**Bos taurus SYNE1 (Spectrin repeat containing nuclear envelope protein 1)**

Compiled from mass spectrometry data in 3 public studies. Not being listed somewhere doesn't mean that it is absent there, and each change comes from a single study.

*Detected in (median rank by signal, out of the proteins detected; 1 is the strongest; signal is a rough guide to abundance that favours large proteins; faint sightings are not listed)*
- skeletal muscle [no. 500 of 940 (1 study)]
- arcuate nucleus [no. 1100 of 4300 (1 study)]
- MDBK cells (Bos taurus with Caprine alphaherpesvirus 1) [no. 2000 of 3100 (1 study)]
- MDBK cells [no. 2100 of 3100 (1 study)]